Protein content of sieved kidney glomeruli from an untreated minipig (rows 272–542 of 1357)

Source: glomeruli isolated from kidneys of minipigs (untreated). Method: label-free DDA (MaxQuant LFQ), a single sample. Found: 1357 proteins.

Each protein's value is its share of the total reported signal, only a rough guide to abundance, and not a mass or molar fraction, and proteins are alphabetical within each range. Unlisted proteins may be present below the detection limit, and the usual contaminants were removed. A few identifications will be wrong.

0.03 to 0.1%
Symbol	Protein name
A0A075B7I6	Ig-like domain-containing protein
A2M	Uncharacterized protein
ACAA2	Acetyl-CoA acyltransferase 2
ACADSB	Acyl-CoA dehydrogenase short/branched chain
ACAT1	Acetyl-CoA acetyltransferase 1
ACOT4	Uncharacterized protein
ACSF2	Acyl-CoA synthetase family member 2
ACSM2B	Uncharacterized protein
ACSM4	Uncharacterized protein
AGXT2	Alanine--glyoxylate aminotransferase 2
AIFM1	Apoptosis inducing factor mitochondria associated 1
AK2	Adenylate kinase 2, mitochondrial
AK3	GTP:AMP phosphotransferase AK3, mitochondrial
AK4	Adenylate kinase 4, mitochondrial
AKR1A1	Aldo-keto reductase family 1 member A1
ALDOA	Fructose-bisphosphate aldolase
ALDOB	Fructose-bisphosphate aldolase
ANXA5	Annexin
AP2A1	AP-2 complex subunit alpha
AP2M1	AP-2 complex subunit mu
AP2S1	AP complex subunit sigma
APOH	Apolipoprotein H
ARF6	ADP-ribosylation factor 6
ARPC1A	Actin-related protein 2/3 complex subunit
ARPC1B	Actin-related protein 2/3 complex subunit
ARPC4	Actin-related protein 2/3 complex subunit 4
ARPC5	Actin-related protein 2/3 complex subunit 5
ASAH1	Ceramidase
ATP2B1	Plasma membrane calcium-transporting ATPase 1
ATP5MF	ATP synthase F(0) complex subunit f, mitochondrial
ATP5PF	ATP synthase peripheral stalk subunit F6, mitochondrial
ATP6V1A	V-type proton ATPase catalytic subunit A
BCAM	Basal cell adhesion molecule
BHMT	Betaine--homocysteine S-methyltransferase 1
BLVRB	Biliverdin reductase B
BST1	ADP-ribosyl cyclase/cyclic ADP-ribose hydrolase
CA1	Carbonic anhydrase
CA12	Carbonic anhydrase 12
CALU	Calumenin
CANX	Calnexin
CAP1	Adenylyl cyclase-associated protein
CAPZA1	F-actin-capping protein subunit alpha
CASK	Uncharacterized protein
CAV1	Caveolin-1
CAVIN2	Caveolae associated protein 2
CCT2	CCT-beta
CCT6A	Uncharacterized protein
CCT7	T-complex protein 1 subunit eta
CD47	Leukocyte surface antigen CD47
CD59	CD59 glycoprotein
CD81	Tetraspanin
CD9	CD9 antigen
CISD1	ZnF_CDGSH domain-containing protein
CLEC11A	C-type lectin domain containing 11A
CLTB	Clathrin light chain
COX4I1	Cytochrome c oxidase subunit 4 isoform 1, mitochondrial
COX5A	Cytochrome c oxidase polypeptide Va
COX5B	Cytochrome c oxidase subunit 5B, mitochondrial
COX6A1	Cytochrome c oxidase subunit
CRIP2	Uncharacterized protein
CSRP1	Cysteine and glycine rich protein 1
CTNNB1	Catenin beta 1
CTSZ	Cathepsin X
CTTN	Cortactin
CUBN	Cubilin
CYC1	Cytochrome c1
CYCS	Cytochrome c
DAG1	Dystroglycan 1
DCN	Decorin
DDN	Dendrin
DLAT	Acetyltransferase component of pyruvate dehydrogenase complex
DLST	Dihydrolipoyllysine-residue succinyltransferase component of 2-oxoglutarate dehydrogenase complex, mitochondrial
DPYSL2	Dihydropyrimidinase-related protein 2
DTNA	Dystrobrevin
EFHD1	EF-hand domain family member D1
EHHADH	Enoyl-CoA hydratase
ELAVL1	ELAV-like protein
EMILIN1	Elastin microfibril interfacer 1
ENDOD1	Endonuclease domain containing 1
ENO1	2-phospho-D-glycerate hydro-lyase
EPB41L2	Erythrocyte membrane protein band 4.1 like 2
EPB41L5	Band 4.1-like protein 5
EPHX1	Epoxide hydrolase 1
ERH	Enhancer of rudimentary homolog
ERO1A	ERO1-like protein alpha
ETFA	Electron transfer flavoprotein subunit alpha
FABP5	Fatty acid binding protein 5
FARP1	FERM, ARH/RhoGEF and pleckstrin domain protein 1
FBLN1	Fibulin-1
FBLN2	Fibulin-2 isoform a
FERMT2	Fermitin family member 2
FH	Fumarate hydratase, mitochondrial
FLNB	Filamin B
FLOT1	Flotillin-1
FLOT2	Flotillin
GCDH	Glutaryl-CoA dehydrogenase, mitochondrial
GLG1	Golgi apparatus protein 1
GNB4	G protein subunit beta 4
GNG2	Guanine nucleotide-binding protein subunit gamma
GSTP1	Glutathione S-transferase P
HADHB	Uncharacterized protein
HNRNPA0	Uncharacterized protein
HNRNPF	Heterogeneous nuclear ribonucleoprotein F
HNRNPH3	Heterogeneous nuclear ribonucleoprotein H3
HNRNPM	Heterogeneous nuclear ribonucleoprotein M
HNRNPR	Heterogeneous nuclear ribonucleoprotein R
HOGA1	4-hydroxy-2-oxoglutarate aldolase, mitochondrial
HSD11B2	Hydroxysteroid 11-beta dehydrogenase 2
HSD17B11	Estradiol 17-beta-dehydrogenase 11
HSD17B4	Hydroxysteroid 17-beta dehydrogenase 4
ICAM1	Intercellular adhesion molecule 1
IDH3A	Isocitrate dehydrogenase
IgG6b	gamma chain 6b
IGSF1	Immunoglobulin superfamily member 1
ILF2	Interleukin enhancer-binding factor 2
IMMT	MICOS complex subunit MIC60
IQGAP2	IQ motif containing GTPase activating protein 2
ITGA1	Integrin subunit alpha 1
ITGA6	Integrin subunit alpha 6
ITGA8	Integrin subunit alpha 8
ITM2B	Integral membrane protein 2B
IVD	Butyryl-CoA dehydrogenase
JCHAIN	Joining chain of multimeric IgA and IgM
KIRREL1	Kin of IRRE-like protein 1 isoform 1
L3MBTL1	Uncharacterized protein
LAD1	Ladinin 1
LAMB1	Laminin subunit beta 1
LAMC1	Laminin subunit gamma 1
LDHB	L-lactate dehydrogenase B chain
LIMA1	LIM domain and actin-binding protein 1
LIN7C	Protein lin-7 homolog
LMNB2	Lamin B2
LOC100519130	M20_dimer domain-containing protein
LOC110256483	Carbonyl reductase (NADPH)
MACROH2A1	Core histone macro-H2A
MAGI2	Membrane associated guanylate kinase, WW and PDZ domain containing 2
MAOB	Amine oxidase [flavin-containing] B
MECP2	Methyl-CpG-binding protein 2
MGST3	Microsomal glutathione S-transferase 3
MTCH2	Uncharacterized protein
MYO1B	Myosin IB
MYO1D	Myosin ID
NCL	Nucleolin
NDUFA4	Cytochrome c oxidase subunit NDUFA4
NDUFS6	NADH dehydrogenase [ubiquinone] iron-sulfur protein 6, mitochondrial
NIPSNAP2	NIPSNAP domain-containing protein
NIT2	Omega-amidase NIT2
NME2	Nucleoside diphosphate kinase B
NME3	Nucleoside diphosphate kinase
NNT	Proton-translocating NAD(P)(+) transhydrogenase
NONO	Non-POU domain containing octamer binding
NPHS1	NPHS1 adhesion molecule, nephrin
NPTN	Neuroplastin
OGDH	2-oxoglutarate dehydrogenase, mitochondrial
OXCT1	Succinyl-CoA:3-ketoacid coenzyme A transferase 1, mitochondrial
P12069	Lysozyme C-3
PALM2AKAP2	AKAP2_C domain-containing protein
PARD3B	Par-3 family cell polarity regulator beta
PCBP1	Uncharacterized protein
PCYOX1	Prenylcysteine oxidase 1
PDHA1	Pyruvate dehydrogenase E1 component subunit alpha, somatic form, mitochondrial
PDIA4	Protein disulfide-isomerase
PDIA6	Protein disulfide-isomerase A6
PEBP1	Uncharacterized protein
PECAM1	Platelet endothelial cell adhesion molecule
PGK1	Phosphoglycerate kinase 1
PGRMC1	Membrane-associated progesterone receptor component 1
PHB	Prohibitin
PHB2	Prohibitin
PKM	Multifunctional fusion protein
PLA2R1	Phospholipase A2 receptor 1
PLPP1	Phospholipid phosphatase 1
PODN	Acetyl-CoA C-myristoyltransferase
PPP1CA	Serine/threonine-protein phosphatase
PRDX1	Peroxiredoxin-1
PRDX2	Peroxiredoxin-2
PTBP1	Polypyrimidine tract-binding protein 1
PTPRO	Protein-tyrosine-phosphatase
RAB14	Ras-related protein Rab-14
RAB1B	Ras-related protein Rab-1B
RAB2A	RAB2A, member RAS oncogene family
RAB5C	RAB5C, member RAS oncogene family
RAB7A	RAB7A, member RAS oncogene family
RALB	Small monomeric GTPase
RAN	GTP-binding nuclear protein Ran
RANBP2	Uncharacterized protein
RBMX	RNA-binding motif protein, X chromosome isoform 1
RDX	Radixin
RPLP0	Large ribosomal subunit protein uL10
RPN1	Dolichyl-diphosphooligosaccharide--protein glycosyltransferase subunit 1
RPS12	Small ribosomal subunit protein eS12
RTN1	Reticulon
S100A10	Protein S100-A10
SERPINC1	Antithrombin-III
SH3BGRL3	SH3 domain binding glutamate rich protein like 3
SLC22A8	Organic anion transporter 3
SLC25A10	Solute carrier family 25 member 10
SLC25A5	ADP/ATP translocase
SLC43A2	L-type amino acid transporter 4
SNRPA	U1 small nuclear ribonucleoprotein A
SNRPD2	Small nuclear ribonucleoprotein Sm D2
SNRPD3	Small nuclear ribonucleoprotein Sm D3
SORBS3	Sorbin and SH3 domain containing 3
SPAG8	Sperm associated antigen 8
SRSF1	Serine/arginine-rich splicing factor 1
SRSF7	Serine and arginine rich splicing factor 7
SUCLG2	Succinate--CoA ligase [GDP-forming] subunit beta, mitochondrial
SYNM	Synemin
SYPL1	MARVEL domain-containing protein
TCP1	CCT-alpha
TGM2	Transglutaminase 2
TKT	Transketolase
TMED7	Transmembrane emp24 domain-containing protein 7
TMED9	Transmembrane emp24 domain-containing protein 9
TRA2B	Transformer 2 beta homolog
TUBB	Tubulin beta chain
TXNDC5	Thioredoxin domain containing 5
UQCRC1	Ubiquinol-cytochrome c reductase core protein 1
UQCRC2	Ubiquinol-cytochrome c reductase core protein 2
UQCRFS1	Rieske domain-containing protein
UTRN	Uncharacterized protein
VAMP3	Vesicle associated membrane protein 3
VAPB	Vesicle-associated membrane protein-associated protein B
VTN	Vitronectin
VWF	von Willebrand factor
YWHAZ	Tyrosine 3-monooxygenase/tryptophan 5-monooxygenase activation protein zeta

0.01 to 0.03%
Gene	Name
ACSS3	Propionate--CoA ligase
ADHFE1	Alcohol dehydrogenase iron-containing protein 1
APOA1	Apolipoprotein A-I
ASS1	Argininosuccinate synthase
CCT4	T-complex protein 1 subunit delta
CLIC2	Chloride intracellular channel protein
COL4A4	Collagen type IV alpha 4 chain
CRYZ	Quinone oxidoreductase
DBI	Acyl-CoA-binding protein
DDX17	RNA helicase
DDX39B	Spliceosome RNA helicase DDX39B
DLG1	Discs large MAGUK scaffold protein 1
ECH1	Enoyl-CoA hydratase 1
EIF4A3	Eukaryotic initiation factor 4A-III
EPN1	Epsin 1
FLNC	Filamin C
FMO1	Flavin-containing monooxygenase 1
FRAS1	Fraser extracellular matrix complex subunit 1
FUCA2	Alpha-L-fucosidase
GNAS	Guanine nucleotide-binding protein G(s) subunit alpha
HIBCH	3-hydroxyisobutyryl-CoA hydrolase, mitochondrial
HNRNPAB	Heterogeneous nuclear ribonucleoprotein A/B isoform b
HNRNPUL2	Heterogeneous nuclear ribonucleoprotein U like 2
HSPA12B	Uncharacterized protein
LAP3	Cytosol aminopeptidase
LGALS3BP	Galectin-3-binding protein
LOC100622780	Thymopoietin
MFGE8	Lactadherin
MPP5	MAGUK p55 subfamily member 5
MPRIP	Myosin phosphatase Rho interacting protein
NDUFS1	NADH-ubiquinone oxidoreductase 75 kDa subunit, mitochondrial
PDZK1	PDZ domain containing 1
PDZK1IP1	PDZK1-interacting protein 1
PLS3	Plastin 3
PTMA	Uncharacterized protein
REEP5	Receptor expression-enhancing protein
RSU1	Ras suppressor protein 1
SEPTIN7	Septin
SFXN1	Sideroflexin-1
SNAP23	Synaptosomal-associated protein
SNRPD1	Small nuclear ribonucleoprotein Sm D1
SNRPN	Small nuclear ribonucleoprotein-associated protein
TAGLN2	Transgelin
TMSB10	Thymosin beta-10
VAT1	Synaptic vesicle membrane protein VAT-1 homolog